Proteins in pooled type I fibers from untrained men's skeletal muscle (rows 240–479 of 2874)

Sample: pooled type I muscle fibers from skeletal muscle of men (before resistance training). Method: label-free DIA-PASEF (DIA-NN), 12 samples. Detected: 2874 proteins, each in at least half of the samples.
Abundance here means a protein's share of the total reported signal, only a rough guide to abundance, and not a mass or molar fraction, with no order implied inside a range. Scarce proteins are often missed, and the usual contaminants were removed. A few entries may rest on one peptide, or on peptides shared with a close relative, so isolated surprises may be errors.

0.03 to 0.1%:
• AAMDC [Q9H7C9]
• ABHD14B [Q96IU4]
• ACAA2 [P42765]
• ACADS [P16219]
• ACP1 [P24666]
• ACTN3 [Q08043]
• ACYP2 [P14621]
• ADHFE1 [Q8IWW8]
• ADPRHL1 [Q8NDY3]
• ADSS1 [Q8N142]
• AIFM1 [O95831]
• AK3 [Q9UIJ7]
• ALDH2 [P05091]
• ALDH9A1 [P49189]
• ANXA2 [P07355]
• ANXA5 [P08758]
• APOA1 [P02647]
• ARHGDIA [P52565]
• ASPA [P45381]
• ATP5MG [O75964]
• BAG3 [O95817]
• BLMH [Q13867]
• BLVRB [P30043]
• BSG [P35613]
• CALM1 [P0DP23]
• CALU [O43852]
• CAMK2A [Q9UQM7]
• CAMK2B [Q13554]
• CAMK2D [Q13557]
• CAMK2G [Q13555]
• CAPRIN1 [Q14444]
• CAPZB [P47756]
• CAT [P04040]
• CBR1 [P16152]
• CCDC22 [O60826]
• CD36 [P16671]
• CD59 [P13987]
• CHCHD3 [Q9NX63]
• COL6A1 [P12109]
• COQ3 [Q9NZJ6]
• COX7A2 [P14406]
• COX7C [P15954]
• CPT2 [P23786]
• CRYZ [Q08257]
• CSTB [P04080]
• CTSD [P07339]
• CYB5B [O43169]
• CYB5R3 [P00387]
• CYCS [P99999]
• DAG1 [Q14118]
• DGLUCY [Q7Z3D6]
• DUSP3 [P51452]
• DYNLL2 [Q96FJ2]
• DYSF [O75923]
• ECI1 [P42126]
• ECI2 [O75521]
• EEF1G [P26641]
• EHD2 [Q9NZN4]
• EIF5A [P63241]
• ETFB [P38117]
• ETFDH [Q16134]
• FABP4 [P15090]
• FARSB [Q9NSD9]
• FH [P07954]
• FHL3 [Q13643]
• FKBP3 [Q00688]
• FRMD8 [Q9BZ67]
• FTH1 [P02794]
• GATD3B [A0A0B4J2D5]
• GDI2 [P50395]
• GPD1L [Q8N335]
• GPX1 [P07203]
• GRHPR [Q9UBQ7]
• GSTK1 [Q9Y2Q3]
• GSTT1 [P30711]
• GYG1 [P46976]
• GYS1 [P13807]
• H2BC12 [O60814]
• HAGH [Q16775]
• HEBP2 [Q9Y5Z4]
• HIBADH [P31937]
• HIBCH [Q6NVY1]
• HINT1 [P49773]
• HNRNPA2B1 [P22626]
• HNRNPDL [O14979]
• HP [P00738]
• HRC [P23327]
• HSP90AA1 [P07900]
• HSPA2 [P54652]
• HSPA5 [P11021]
• HSPA9 [P38646]
• HSPE1 [P61604]
• IDH1 [O75874]
• IDH3A [P50213]
• IDI2 [Q9BXS1]
• IGLC2 [P0DOY2]
• KGD4 [P82909]
• KPNA4 [O00629]
• LAP3 [P28838]
• LMCD1 [Q9NZU5]
• LMNA [P02545]
• LMNB2 [Q03252]
• LRPPRC [P42704]
• LTA4H [P09960]
• LUM [P51884]
• MLH3 [Q9UHC1]
• MPO [P05164]
• MT-ATP6 [P00846]
• MT-CO1 [P00395]
• MYH4 [Q9Y623]
• MYL11 [Q96A32]
• MYLK2 [Q9H1R3]
• MYOZ3 [Q8TDC0]
• NDRG2 [Q9UN36]
• NDUFA2 [O43678]
• NDUFA5 [Q16718]
• NDUFA7 [O95182]
• NDUFAF2 [Q8N183]
• NDUFB8 [O95169]
• NDUFB9 [Q9Y6M9]
• NDUFC2 [O95298]
• NDUFS2 [O75306]
• NDUFS4 [O43181]
• NDUFS5 [O43920]
• NDUFS7 [O75251]
• NDUFV3 [P56181]
• NIPSNAP3B [Q9BS92]
• NME2 [P22392]
• NNT [Q13423]
• NPEPPS [P55786]
• NRAP [Q86VF7]
• NUTF2 [P61970]
• OBSCN [Q5VST9]
• ORM1 [P02763]
• ORM2 [P19652]
• OXSR1 [O95747]
• PARK7 [Q99497]
• PCMT1 [P22061]
• PDLIM1 [O00151]
• PDLIM7 [Q9NR12]
• PFKL [P17858]
• PFN1 [P07737]
• PGM5 [Q15124]
• PHB1 [P35232]
• PHB2 [Q99623]
• PHIP [Q8WWQ0]
• PHPT1 [Q9NRX4]
• PLEC [Q15149]
• PLOD1 [Q02809]
• PPIF [P30405]
• PPP2R1A [P30153]
• PREP [P48147]
• PRKACA [P17612]
• PRKAR1A [P10644]
• PSMA1 [P25786]
• PSMA5 [P28066]
• PSMB1 [P20618]
• PURA [Q00577]
• RAB11B [Q15907]
• RAB1B [Q9H0U4]
• RABGAP1 [Q9Y3P9]
• RNH1 [P13489]
• RPLP2 [P05387]
• RPS12 [P25398]
• RTN4 [Q9NQC3]
• SAR1B [Q9Y6B6]
• SART3 [Q15020]
• SELENBP1 [Q13228]
• SERPINA1 [P01009]
• SLC25A11 [Q02978]
• SLC25A12 [O75746]
• SLC35E2B [P0CK96]
• SLC44A2 [Q8IWA5]
• SMTNL1 [A8MU46]
• SMYD1 [Q8NB12]
• STIP1 [P31948]
• SWAP70 [Q9UH65]
• SYNRG [Q9UMZ2]
• TALDO1 [P37837]
• TNNT3 [P45378]
• TPT1 [P13693]
• TST [Q16762]
• TUBB [P07437]
• TUBB2B [Q9BVA1]
• TXN [P10599]
• TXN2 [Q99757]
• UBA1 [P22314]
• UQCR11 [O14957]
• UQCRQ [O14949]
• VAPB [O95292]
• VCP [P55072]
• XIRP1 [Q702N8]
• YWHAG [P61981]
• YWHAZ [P63104]

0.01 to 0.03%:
• ACTN1 [P12814]
• AOC3 [Q16853]
• APIP [Q96GX9]
• BANF1 [O75531]
• CA8 [P35219]
• CES2 [O00748]
• CHD2 [O14647]
• CIRBP [Q14011]
• COL6A3 [P12111]
• DDB1 [Q16531]
• DNAJA2 [O60884]
• DNM1L [O00429]
• DPYSL3 [Q14195]
• EIF4A2 [Q14240]
• EPHX1 [P07099]
• FAM162A [Q96A26]
• GBE1 [Q04446]
• HNRNPK [P61978]
• HSPB3 [Q12988]
• HSPG2 [P98160]
• IARS2 [Q9NSE4]
• IGHA1 [P01876]
• IMPA1 [P29218]
• ITGB1 [P05556]
• MPI [P34949]
• MYH2 [Q9UKX2]
• NAP1L4 [Q99733]
• NDUFA6 [P56556]
• NDUFS6 [O75380]
• NOL3 [O60936]
• NTMT1 [Q9BV86]
• PCBP1 [Q15365]
• PFN2 [P35080]
• PGK2 [P07205]
• PLIN3 [O60664]
• PSAP [P07602]
• RAB10 [P61026]
• RCC1 [P18754]
• RTN2 [O75298]
• RYR1 [P21817]
• S100A9 [P06702]
• SERPINB6 [P35237]
• STBD1 [O95210]
• TXNDC17 [Q9BRA2]
• UBE2L3 [P68036]
• WARS1 [P23381]